## Wdr19, WD repeat domain 19, Rattus norvegicus

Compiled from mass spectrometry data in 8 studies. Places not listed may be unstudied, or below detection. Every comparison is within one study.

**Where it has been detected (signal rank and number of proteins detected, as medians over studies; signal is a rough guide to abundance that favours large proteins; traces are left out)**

spermatocytes: rank 400 of 4300 (1 study)
spermatids: rank 440 of 4200 (1 study)
neurointermediate lobe of pituitary: rank 1400 of 7400 (2 studies, 1100 to 1800)
Sertoli cells: rank 1800 of 4400 (1 study)
testis: rank 2400 of 5600 (1 study)
heart primordium: rank 3400 of 7200 (1 study)
frontal cortex: rank 3700 of 6700 (1 study)
primitive heart tube: rank 4800 of 7100 (1 study)
INS-1E cells: rank 6200 of 10000 (1 study)

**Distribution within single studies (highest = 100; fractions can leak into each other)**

testis 100, lung 19, kidney 17

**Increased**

neonatal rat ventricular myocytes in culture; Tbx18 transduction vs GFP transduction: 1.5x (n=5)

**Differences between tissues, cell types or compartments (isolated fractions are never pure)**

Rattus norvegicus; testis vs kidney: 6x higher (n=4)